# Protein abundance in day-12 human induced neurons derived from H9 embryonic stem cells (rows 1–267 of 6417)

Human H9 embryonic stem cells were converted into neurons by doxycycline-driven expression of the proneural transcription factor neurogenin-2 on Matrigel, and whole-cell lysates were taken on day 12 of differentiation. At this stage the cells have extended axons and dendrites but are still young neurons.

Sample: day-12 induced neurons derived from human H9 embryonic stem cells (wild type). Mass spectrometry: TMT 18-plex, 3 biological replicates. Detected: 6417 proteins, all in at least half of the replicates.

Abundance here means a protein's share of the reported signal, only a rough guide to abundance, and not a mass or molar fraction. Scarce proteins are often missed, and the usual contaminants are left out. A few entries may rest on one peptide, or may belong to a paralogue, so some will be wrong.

1. Ubiquitin-ribosomal protein eS31 fusion protein (RPS27A) [P62979]  0.56%
2. Nucleophosmin (NPM1) [P06748]  0.53%
3. Heat shock cognate 71 kDa protein (HSPA8) [P11142]  0.52%
4. Tubulin alpha-1A chain (TUBA1A) [Q71U36]  0.35%
5. Neuromodulin (GAP43) [P17677]  0.33%
6. SERPINE1 mRNA-binding protein 1 (SERBP1) [Q8NC51]  0.3%
7. Heat shock protein HSP 90-alpha (HSP90AA1) [P07900]  0.29%
8. Histone H2AX (H2AX) [P16104]  0.28%
9. 14-3-3 protein epsilon (YWHAE) [P62258]  0.26%
10. Pyruvate kinase PKM (PKM) [P14618]  0.26%
11. Probable ATP-dependent RNA helicase DDX5 (DDX5) [P17844]  0.25%
12. Elongation factor 1-alpha 1 (EEF1A1) [P68104]  0.24%
13. Elongation factor 1-alpha 2 (EEF1A2) [Q05639]  0.24%
14. 26S proteasome non-ATPase regulatory subunit 7 (PSMD7) [P51665]  0.23%
15. Importin-5 (IPO5) [O00410]  0.23%
16. Elongation factor 1-gamma (EEF1G) [P26641]  0.21%
17. Adenylate kinase 2, mitochondrial (AK2) [P54819]  0.2%
18. 14-3-3 protein eta (YWHAH) [Q04917]  0.2%
19. Fascin (FSCN1) [Q16658]  0.2%
20. Cell adhesion molecule 1 (CADM1) [Q9BY67]  0.2%
21. DnaJ homolog subfamily A member 2 (DNAJA2) [O60884]  0.19%
22. MICOS complex subunit MIC60 (IMMT) [Q16891]  0.19%
23. Large ribosomal subunit protein eL8 (RPL7A) [P62424]  0.19%
24. Nucleolin (NCL) [P19338]  0.18%
25. Lamin-B1 (LMNB1) [P20700]  0.18%
26. Glyceraldehyde-3-phosphate dehydrogenase (GAPDH) [P04406]  0.18%
27. Splicing factor 3B subunit 2 (SF3B2) [Q13435]  0.17%
28. RNA-binding protein Raly (RALY) [Q9UKM9]  0.17%
29. Neurofilament medium polypeptide (NEFM) [P07197]  0.17%
30. Large ribosomal subunit protein uL30 (RPL7) [P18124]  0.17%
31. Heterogeneous nuclear ribonucleoprotein U-like protein 2 (HNRNPUL2) [Q1KMD3]  0.17%
32. Neuronal migration protein doublecortin (DCX) [O43602]  0.16%
33. T-complex protein 1 subunit theta (CCT8) [P50990]  0.16%
34. Peptidyl-prolyl cis-trans isomerase A (PPIA) [P62937]  0.16%
35. Dihydropyrimidinase-related protein 2 (DPYSL2) [Q16555]  0.16%
36. ATP synthase F(1) complex subunit alpha, mitochondrial (ATP5F1A) [P25705]  0.15%
37. Acetyl-CoA acetyltransferase, mitochondrial (ACAT1) [P24752]  0.15%
38. Importin-7 (IPO7) [O95373]  0.15%
39. ADP/ATP translocase 3 (SLC25A6) [P12236]  0.15%
40. Puromycin-sensitive aminopeptidase (NPEPPS) [P55786]  0.15%
41. Ras-related protein Rab-11B (RAB11B) [Q15907]  0.14%
42. Heterogeneous nuclear ribonucleoprotein A0 (HNRNPA0) [Q13151]  0.14%
43. T-complex protein 1 subunit alpha (TCP1) [P17987]  0.14%
44. T-complex protein 1 subunit epsilon (CCT5) [P48643]  0.14%
45. Bleomycin hydrolase (BLMH) [Q13867]  0.14%
46. Histone H2A.V (H2AZ2) [Q71UI9]  0.14%
47. Transitional endoplasmic reticulum ATPase (VCP) [P55072]  0.14%
48. Cytoplasmic dynein 1 intermediate chain 2 (DYNC1I2) [Q13409]  0.14%
49. Citrate synthase, mitochondrial (CS) [O75390]  0.13%
50. Ankycorbin (RAI14) [Q9P0K7]  0.13%
51. Structural maintenance of chromosomes protein 1A (SMC1A) [Q14683]  0.13%
52. Small ribosomal subunit protein uS3 (RPS3) [P23396]  0.13%
53. Isocitrate dehydrogenase [NADP] cytoplasmic (IDH1) [O75874]  0.13%
54. Staphylococcal nuclease domain-containing protein 1 (SND1) [Q7KZF4]  0.13%
55. Superoxide dismutase [Mn], mitochondrial (SOD2) [P04179]  0.13%
56. Lupus La protein (SSB) [P05455]  0.13%
57. Poly [ADP-ribose] polymerase 1 (PARP1) [P09874]  0.13%
58. Heterogeneous nuclear ribonucleoprotein R (HNRNPR) [O43390]  0.13%
59. Profilin-1 (PFN1) [P07737]  0.13%
60. ATP-dependent RNA helicase A (DHX9) [Q08211]  0.13%
61. Dihydropyrimidinase-related protein 5 (DPYSL5) [Q9BPU6]  0.13%
62. Poly(rC)-binding protein 3 (PCBP3) [P57721]  0.13%
63. UDP-glucose:glycoprotein glucosyltransferase 1 (UGGT1) [Q9NYU2]  0.12%
64. Vesicle-fusing ATPase (NSF) [P46459]  0.12%
65. Dynactin subunit 2 (DCTN2) [Q13561]  0.12%
66. DNA-dependent protein kinase catalytic subunit (PRKDC) [P78527]  0.12%
67. Reticulocalbin-2 (RCN2) [Q14257]  0.12%
68. Cytoplasmic dynein 1 heavy chain 1 (DYNC1H1) [Q14204]  0.12%
69. L-lactate dehydrogenase B chain (LDHB) [P07195]  0.12%
70. Heterogeneous nuclear ribonucleoprotein A3 (HNRNPA3) [P51991]  0.12%
71. Putative ribosomal protein eS10-like (RPS10P5) [Q9NQ39]  0.12%
72. Nestin (NES) [P48681]  0.12%
73. Arginine--tRNA ligase, cytoplasmic (RARS1) [P54136]  0.11%
74. Sarcoplasmic/endoplasmic reticulum calcium ATPase 2 (ATP2A2) [P16615]  0.11%
75. Microtubule-associated protein 4 (MAP4) [P27816]  0.11%
76. Peroxiredoxin-1 (PRDX1) [Q06830]  0.11%
77. General transcription factor II-I (GTF2I) [P78347]  0.11%
78. Small ribosomal subunit protein uS12 (RPS23) [P62266]  0.11%
79. T-complex protein 1 subunit beta (CCT2) [P78371]  0.11%
80. Small ribosomal subunit protein uS2 (RPSA) [P08865]  0.11%
81. Obg-like ATPase 1 (OLA1) [Q9NTK5]  0.11%
82. Band 4.1-like protein 3 (EPB41L3) [Q9Y2J2]  0.11%
83. Proteasome subunit alpha type-3 (PSMA3) [P25788]  0.11%
84. Stress-70 protein, mitochondrial (HSPA9) [P38646]  0.11%
85. Alpha-actinin-1 (ACTN1) [P12814]  0.11%
86. Filamin-B (FLNB) [O75369]  0.11%
87. Small ribosomal subunit protein eS8 (RPS8) [P62241]  0.1%
88. Interleukin enhancer-binding factor 3 (ILF3) [Q12906]  0.1%
89. Pseudouridine-5'-phosphatase (PUDP) [Q08623]  0.1%
90. Hypoxia up-regulated protein 1 (HYOU1) [Q9Y4L1]  0.1%
91. Vigilin (HDLBP) [Q00341]  0.1%
92. CTP synthase 1 (CTPS1) [P17812]  0.1%
93. Small ribosomal subunit protein uS10 (RPS20) [P60866]  0.1%
94. AP-2 complex subunit mu (AP2M1) [Q96CW1]  0.1%
95. Ras-related protein Rab-6B (RAB6B) [Q9NRW1]  0.1%
96. Spectrin beta chain, non-erythrocytic 2 (SPTBN2) [O15020]  0.1%
97. U1 small nuclear ribonucleoprotein A (SNRPA) [P09012]  0.099%
98. WD repeat-containing protein 1 (WDR1) [O75083]  0.099%
99. Tubulin beta-3 chain (TUBB3) [Q13509]  0.097%
100. Splicing factor 3A subunit 1 (SF3A1) [Q15459]  0.097%
101. Protein kinase C and casein kinase substrate in neurons protein 2 (PACSIN2) [Q9UNF0]  0.096%
102. Creatine kinase B-type (CKB) [P12277]  0.096%
103. Serine/arginine-rich splicing factor 1 (SRSF1) [Q07955]  0.096%
104. Core histone macro-H2A.1 (MACROH2A1) [O75367]  0.094%
105. Coiled-coil domain-containing protein 124 (CCDC124) [Q96CT7]  0.093%
106. GTP-binding nuclear protein Ran (RAN) [P62826]  0.093%
107. Transaldolase (TALDO1) [P37837]  0.093%
108. Long-chain-fatty-acid--CoA ligase 4 (ACSL4) [O60488]  0.092%
109. Small ribosomal subunit protein uS5 (RPS2) [P15880]  0.092%
110. Small ribosomal subunit protein eS1 (RPS3A) [P61247]  0.091%
111. SWI/SNF-related matrix-associated actin-dependent regulator of chromatin subfamily A member 4 (SMARCA4) [P51532]  0.091%
112. Protein disulfide-isomerase A4 (PDIA4) [P13667]  0.09%
113. Dihydropyrimidinase-related protein 1 (CRMP1) [Q14194]  0.09%
114. Myelin expression factor 2 (MYEF2) [Q9P2K5]  0.089%
115. 26S proteasome regulatory subunit 8 (PSMC5) [P62195]  0.089%
116. Myosin-9 (MYH9) [P35579]  0.089%
117. DNA damage-binding protein 1 (DDB1) [Q16531]  0.089%
118. Tyrosine-protein kinase BAZ1B (BAZ1B) [Q9UIG0]  0.088%
119. Eukaryotic translation initiation factor 3 subunit A (EIF3A) [Q14152]  0.088%
120. Histone H3.3 (H3-3A) [P84243]  0.087%
121. Kinesin light chain 1 (KLC1) [Q07866]  0.087%
122. Adenylyl cyclase-associated protein 1 (CAP1) [Q01518]  0.086%
123. 3-hydroxyacyl-CoA dehydrogenase type-2 (HSD17B10) [Q99714]  0.086%
124. Aconitate hydratase, mitochondrial (ACO2) [Q99798]  0.086%
125. 14 kDa phosphohistidine phosphatase (PHPT1) [Q9NRX4]  0.086%
126. Transgelin-3 (TAGLN3) [Q9UI15]  0.086%
127. Glutathione S-transferase Mu 4 (GSTM4) [Q03013]  0.085%
128. Cytoskeleton-associated protein 5 (CKAP5) [Q14008]  0.085%
129. Ankyrin-3 (ANK3) [Q12955]  0.085%
130. Protein disulfide-isomerase A6 (PDIA6) [Q15084]  0.084%
131. ATP-binding cassette sub-family E member 1 (ABCE1) [P61221]  0.084%
132. Phospholipid hydroperoxide glutathione peroxidase GPX4 (GPX4) [P36969]  0.084%
133. Kinectin (KTN1) [Q86UP2]  0.084%
134. Activator of 90 kDa heat shock protein ATPase homolog 1 (AHSA1) [O95433]  0.084%
135. Pre-mRNA-processing-splicing factor 8 (PRPF8) [Q6P2Q9]  0.083%
136. Leucine-rich PPR motif-containing protein, mitochondrial (LRPPRC) [P42704]  0.083%
137. Importin subunit beta-1 (KPNB1) [Q14974]  0.083%
138. Reticulon-1 (RTN1) [Q16799]  0.083%
139. Adenosylhomocysteinase (AHCY) [P23526]  0.083%
140. Large ribosomal subunit protein uL4 (RPL4) [P36578]  0.083%
141. Catenin alpha-1 (CTNNA1) [P35221]  0.082%
142. Treacle protein (TCOF1) [Q13428]  0.082%
143. Alpha-aminoadipic semialdehyde dehydrogenase (ALDH7A1) [P49419]  0.082%
144. Insulin-like growth factor 2 mRNA-binding protein 1 (IGF2BP1) [Q9NZI8]  0.082%
145. Kinesin heavy chain isoform 5A (KIF5A) [Q12840]  0.081%
146. DnaJ homolog subfamily A member 1 (DNAJA1) [P31689]  0.08%
147. SWI/SNF-related matrix-associated actin-dependent regulator of chromatin subfamily A member 5 (SMARCA5) [O60264]  0.08%
148. A-kinase anchor protein 12 (AKAP12) [Q02952]  0.08%
149. Neuronal membrane glycoprotein M6-b (GPM6B) [Q13491]  0.08%
150. Elongin-B (ELOB) [Q15370]  0.08%
151. Laminin subunit beta-1 (LAMB1) [P07942]  0.08%
152. RNA-splicing ligase RtcB homolog (RTCB) [Q9Y3I0]  0.08%
153. Ribonucleoside-diphosphate reductase subunit M2 B (RRM2B) [Q7LG56]  0.08%
154. Glia maturation factor beta (GMFB) [P60983]  0.079%
155. DNA replication licensing factor MCM7 (MCM7) [P33993]  0.079%
156. ATP synthase peripheral stalk subunit OSCP, mitochondrial (ATP5PO) [P48047]  0.079%
157. BOS complex subunit NOMO1 (NOMO1) [Q15155]  0.079%
158. Unconventional myosin-Va (MYO5A) [Q9Y4I1]  0.079%
159. Protein RUFY3 (RUFY3) [Q7L099]  0.079%
160. Rab GTPase-binding effector protein 1 (RABEP1) [Q15276]  0.078%
161. Eukaryotic translation initiation factor 4 gamma 1 (EIF4G1) [Q04637]  0.078%
162. Phosphoglycerate kinase 1 (PGK1) [P00558]  0.078%
163. Alpha-internexin (INA) [Q16352]  0.077%
164. Acetyl-CoA carboxylase 1 (ACACA) [Q13085]  0.077%
165. U6 snRNA-associated Sm-like protein LSm2 (LSM2) [Q9Y333]  0.077%
166. Polyadenylate-binding protein 1 (PABPC1) [P11940]  0.077%
167. Exportin-1 (XPO1) [O14980]  0.077%
168. Caprin-1 (CAPRIN1) [Q14444]  0.076%
169. DNA topoisomerase 2-beta (TOP2B) [Q02880]  0.076%
170. Probable ATP-dependent RNA helicase DDX17 (DDX17) [Q92841]  0.076%
171. Septin-9 (SEPTIN9) [Q9UHD8]  0.076%
172. Inositol-3-phosphate synthase 1 (ISYNA1) [Q9NPH2]  0.076%
173. Very long-chain specific acyl-CoA dehydrogenase, mitochondrial (ACADVL) [P49748]  0.076%
174. Nuclear autoantigenic sperm protein (NASP) [P49321]  0.076%
175. Tropomyosin alpha-3 chain (TPM3) [P06753]  0.076%
176. Acid ceramidase (ASAH1) [Q13510]  0.075%
177. C-1-tetrahydrofolate synthase, cytoplasmic (MTHFD1) [P11586]  0.075%
178. Cytoplasmic FMR1-interacting protein 1 (CYFIP1) [Q7L576]  0.075%
179. T-complex protein 1 subunit gamma (CCT3) [P49368]  0.075%
180. 2-oxoglutarate dehydrogenase complex component E1 (OGDH) [Q02218]  0.075%
181. Large ribosomal subunit protein mL48 (MRPL48) [Q96GC5]  0.074%
182. GrpE protein homolog 1, mitochondrial (GRPEL1) [Q9HAV7]  0.074%
183. Cullin-3 (CUL3) [Q13618]  0.074%
184. Large ribosomal subunit protein uL29 (RPL35) [P42766]  0.074%
185. Nuclear cap-binding protein subunit 1 (NCBP1) [Q09161]  0.074%
186. Inorganic pyrophosphatase (PPA1) [Q15181]  0.073%
187. Nucleolar transcription factor 1 (UBTF) [P17480]  0.073%
188. Glycerol-3-phosphate dehydrogenase, mitochondrial (GPD2) [P43304]  0.073%
189. Microtubule-associated protein 1B (MAP1B) [P46821]  0.073%
190. Catenin beta-1 (CTNNB1) [P35222]  0.072%
191. Very-long-chain enoyl-CoA reductase (TECR) [Q9NZ01]  0.072%
192. Protein LYRIC (MTDH) [Q86UE4]  0.072%
193. Tubulin beta chain (TUBB) [P07437]  0.072%
194. Filamin-C (FLNC) [Q14315]  0.072%
195. Insulin-like growth factor 2 mRNA-binding protein 2 (IGF2BP2) [Q9Y6M1]  0.071%
196. Zinc finger protein 638 (ZNF638) [Q14966]  0.071%
197. Myosin-10 (MYH10) [P35580]  0.071%
198. SH3 domain-binding glutamic acid-rich-like protein 3 (SH3BGRL3) [Q9H299]  0.071%
199. Phosphatidylethanolamine-binding protein 1 (PEBP1) [P30086]  0.071%
200. Enoyl-CoA hydratase, mitochondrial (ECHS1) [P30084]  0.071%
201. 60 kDa heat shock protein, mitochondrial (HSPD1) [P10809]  0.071%
202. UV excision repair protein RAD23 homolog B (RAD23B) [P54727]  0.07%
203. Alpha-centractin (ACTR1A) [P61163]  0.07%
204. Protein disulfide-isomerase A3 (PDIA3) [P30101]  0.07%
205. Cytoplasmic dynein 1 light intermediate chain 1 (DYNC1LI1) [Q9Y6G9]  0.07%
206. Peroxiredoxin-5, mitochondrial (PRDX5) [P30044]  0.07%
207. Small ribosomal subunit protein eS17 (RPS17) [P08708]  0.07%
208. Small ribosomal subunit protein eS10 (RPS10) [P46783]  0.069%
209. 26S proteasome non-ATPase regulatory subunit 11 (PSMD11) [O00231]  0.069%
210. SWI/SNF complex subunit SMARCC2 (SMARCC2) [Q8TAQ2]  0.069%
211. Syntaxin-binding protein 1 (STXBP1) [P61764]  0.069%
212. Dihydropyrimidinase-related protein 4 (DPYSL4) [O14531]  0.068%
213. E3 ubiquitin-protein ligase UBR4 (UBR4) [Q5T4S7]  0.068%
214. G protein-regulated inducer of neurite outgrowth 1 (GPRIN1) [Q7Z2K8]  0.068%
215. Transmembrane emp24 domain-containing protein 2 (TMED2) [Q15363]  0.068%
216. Ganglioside-induced differentiation-associated protein 1-like 1 (GDAP1L1) [Q96MZ0]  0.068%
217. Zinc finger protein 462 (ZNF462) [Q96JM2]  0.067%
218. Ubiquilin-4 (UBQLN4) [Q9NRR5]  0.067%
219. Rap1 GTPase-GDP dissociation stimulator 1 (RAP1GDS1) [P52306]  0.067%
220. YLP motif-containing protein 1 (YLPM1) [P49750]  0.067%
221. SWI/SNF-related matrix-associated actin-dependent regulator of chromatin subfamily A member 1 (SMARCA1) [P28370]  0.067%
222. Alpha-2-macroglobulin receptor-associated protein (LRPAP1) [P30533]  0.067%
223. Nucleolar and coiled-body phosphoprotein 1 (NOLC1) [Q14978]  0.067%
224. Calponin-3 (CNN3) [Q15417]  0.067%
225. Beta-soluble NSF attachment protein (NAPB) [Q9H115]  0.067%
226. NAD(P) transhydrogenase, mitochondrial (NNT) [Q13423]  0.067%
227. Septin-11 (SEPTIN11) [Q9NVA2]  0.067%
228. Protein disulfide-isomerase (P4HB) [P07237]  0.066%
229. Nucleolar protein 56 (NOP56) [O00567]  0.066%
230. 14-3-3 protein beta/alpha (YWHAB) [P31946]  0.066%
231. Aldehyde dehydrogenase family 3 member A2 (ALDH3A2) [P51648]  0.066%
232. WD repeat-containing protein 47 (WDR47) [O94967]  0.066%
233. Alanine--tRNA ligase, cytoplasmic (AARS1) [P49588]  0.066%
234. Src substrate cortactin (CTTN) [Q14247]  0.066%
235. Neutral alpha-glucosidase AB (GANAB) [Q14697]  0.065%
236. LIM domain and actin-binding protein 1 (LIMA1) [Q9UHB6]  0.065%
237. Nuclear pore complex protein Nup214 (NUP214) [P35658]  0.065%
238. Brain acid soluble protein 1 (BASP1) [P80723]  0.065%
239. Exportin-2 (CSE1L) [P55060]  0.065%
240. Dihydropyrimidinase-related protein 3 (DPYSL3) [Q14195]  0.065%
241. Sideroflexin-1 (SFXN1) [Q9H9B4]  0.065%
242. Stress-induced-phosphoprotein 1 (STIP1) [P31948]  0.065%
243. X-ray repair cross-complementing protein 6 (XRCC6) [P12956]  0.065%
244. Alpha-actinin-4 (ACTN4) [O43707]  0.065%
245. 26S proteasome regulatory subunit 4 (PSMC1) [P62191]  0.064%
246. ATP-dependent RNA helicase DDX1 (DDX1) [Q92499]  0.064%
247. Eukaryotic translation initiation factor 3 subunit E (EIF3E) [P60228]  0.064%
248. Vesicle-associated membrane protein-associated protein A (VAPA) [Q9P0L0]  0.064%
249. AP-2 complex subunit beta (AP2B1) [P63010]  0.064%
250. Girdin (CCDC88A) [Q3V6T2]  0.064%
251. Glycine--tRNA ligase (GARS1) [P41250]  0.064%
252. Filamin-A (FLNA) [P21333]  0.064%
253. Double-stranded RNA-binding protein Staufen homolog 1 (STAU1) [O95793]  0.064%
254. Heterogeneous nuclear ribonucleoprotein Q (SYNCRIP) [O60506]  0.063%
255. RuvB-like 1 (RUVBL1) [Q9Y265]  0.063%
256. Heat shock protein 105 kDa (HSPH1) [Q92598]  0.063%
257. Polyribonucleotide nucleotidyltransferase 1, mitochondrial (PNPT1) [Q8TCS8]  0.063%
258. Prohibitin-2 (PHB2) [Q99623]  0.063%
259. Serine/arginine-rich splicing factor 4 (SRSF4) [Q08170]  0.063%
260. 26S proteasome non-ATPase regulatory subunit 1 (PSMD1) [Q99460]  0.063%
261. Anamorsin (CIAPIN1) [Q6FI81]  0.063%
262. Methionine--tRNA ligase, cytoplasmic (MARS1) [P56192]  0.062%
263. Activating signal cointegrator 1 complex subunit 3 (ASCC3) [Q8N3C0]  0.062%
264. Non-selective voltage-gated ion channel VDAC2 (VDAC2) [P45880]  0.062%
265. Small ribosomal subunit protein uS15 (RPS13) [P62277]  0.062%
266. Alpha-ketoglutarate-dependent dioxygenase FTO (FTO) [Q9C0B1]  0.062%
267. Proteasome subunit beta type-7 (PSMB7) [Q99436]  0.062%

Alongside abundant chaperones, tubulin and translation factors, the growth-cone and immature-neuron markers GAP43, doublecortin (DCX) and DPYSL2, and the neurofilament protein NEFM, rank high, fitting newly formed neurons. Nucleolar proteins nucleophosmin and nucleolin remain prominent, reflecting active biosynthesis during differentiation.